# Oryza sativa Os07g0673500 – Os07g0673500 protein

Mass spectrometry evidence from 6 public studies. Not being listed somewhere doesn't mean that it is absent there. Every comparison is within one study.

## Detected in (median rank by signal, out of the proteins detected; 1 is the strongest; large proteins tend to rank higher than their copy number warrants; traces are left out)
leaf	#2300 of 7700 (4 studies, 1400 to 5600)
seed	#2100 of 6000 (1 study)
shoot (Oryza sativa with Rhizoctonia solani)	#2900 of 4300 (1 study)
shoot	#2900 of 4300 (1 study)

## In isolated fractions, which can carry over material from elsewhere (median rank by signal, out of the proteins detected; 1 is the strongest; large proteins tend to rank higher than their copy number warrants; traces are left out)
chloroplasts, membranes	#130 of 440 (1 study)